== qor-1 (Quinone oxidoreductase) in Pseudomonas putida [Q88RQ7] ==

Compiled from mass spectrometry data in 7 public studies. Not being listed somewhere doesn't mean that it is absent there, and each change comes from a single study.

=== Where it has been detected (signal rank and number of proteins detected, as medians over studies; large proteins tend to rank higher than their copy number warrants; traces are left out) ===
cultured cells: #400 of 1800 (7 studies, 310 to 490)

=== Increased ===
gacA deletion vs parent strain [engineered Pseudomonas putida KT2440 strain 2162 cells]: 1.6× (n=4)
evolved strain LSM1 vs parental strain JE3692, both in glucose minimal medium [cells of engineered Pseudomonas putida KT2440 strains]: 1.6× (n=4)
evolved strain LSM1 vs parental strain JE3692, both in high sugar mixture medium [cells of engineered Pseudomonas putida KT2440 strains]: 2× (n=4)
48 h vs 8 h in deepwell plates [Pseudomonas putida KT2440 engineered strain 2595]: 1.5× (n=3)